Bifunctional purine biosynthesis protein PurH (purH) in Pseudomonas aeruginosa

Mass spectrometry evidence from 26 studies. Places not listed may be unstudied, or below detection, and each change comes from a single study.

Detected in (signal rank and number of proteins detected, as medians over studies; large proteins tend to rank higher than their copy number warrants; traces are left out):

- cultured cells (Pseudomonas aeruginosa with Pseudomonas phage phiKZ); no. 170 of 3000 (2 studies)
- cultured cells (Pseudomonas aeruginosa with Pseudomonas phage WCHPA-P1); no. 220 of 3400 (1 study)
- cultured cells; no. 470 of 2600 (20 studies, middle half 300 to 630)
- intracellular in epithelial cells (Pseudomonas aeruginosa with Homo sapiens); no. 620 of 4200 (1 study)
- pellicle biofilm; no. 980 of 1800 (1 study)

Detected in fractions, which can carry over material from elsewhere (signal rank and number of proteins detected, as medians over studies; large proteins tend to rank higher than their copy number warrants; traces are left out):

- cultured cells, cell surface; no. 82 of 930 (1 study)
- cultured cells, soluble fraction; no. 300 of 2200 (1 study)
- cultured cells, membranes; no. 980 of 3600 (1 study)

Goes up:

- nutrient-replete growth vs 48 h nitrogen starvation — Pseudomonas aeruginosa UCBPP-PA14 cells in MOPS minimal medium — 3.7× (n=4)

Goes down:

- carbenicillin (4 h) vs untreated 4 h control — Pseudomonas aeruginosa clinical isolate LESB58 grown in cation-adjusted Mueller-Hinton broth — 1.6× (n=4)
- 6 h vs 1 h of growth — Pseudomonas aeruginosa PA14 liquid cultures — 1.6× (n=4)
- 10 h vs 1 h of growth — Pseudomonas aeruginosa PA14 liquid cultures — 1.6× (n=4)